# argF, Ornithine carbamoyltransferase, anabolic in Pseudomonas aeruginosa

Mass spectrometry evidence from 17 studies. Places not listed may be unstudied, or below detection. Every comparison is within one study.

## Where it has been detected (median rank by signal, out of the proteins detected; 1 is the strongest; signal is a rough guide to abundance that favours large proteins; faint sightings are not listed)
  cultured cells (Pseudomonas aeruginosa with Pseudomonas phage WCHPA-P1) — rank 800 of 3400 (1 study)
  cultured cells (Pseudomonas aeruginosa with Pseudomonas phage phiKZ) — rank 800 of 3000 (2 studies, 460 to 1100)
  pellicle biofilm — rank 640 of 1800 (1 study)
  cultured cells — rank 1100 of 2800 (15 studies, middle half 650 to 1300)
  intracellular in epithelial cells (Pseudomonas aeruginosa with Homo sapiens) — rank 2300 of 4200 (1 study)

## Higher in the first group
  oxaborole-resistant mutant 10 vs wild type [Pseudomonas aeruginosa cultured in LB medium to early stationary phase]: 1.6-fold (n=4)
  oxaborole-resistant mutant 11 vs wild type [Pseudomonas aeruginosa cultured in LB medium to early stationary phase]: 1.6-fold (n=4)
  nutrient-replete growth vs 48 h nitrogen starvation [Pseudomonas aeruginosa UCBPP-PA14 cells in MOPS minimal medium]: 4.7-fold (n=4)

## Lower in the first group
  carbenicillin (4 h) vs untreated 4 h control [Pseudomonas aeruginosa clinical isolate LESB58 grown in cation-adjusted Mueller-Hinton broth]: 1.8-fold (n=4)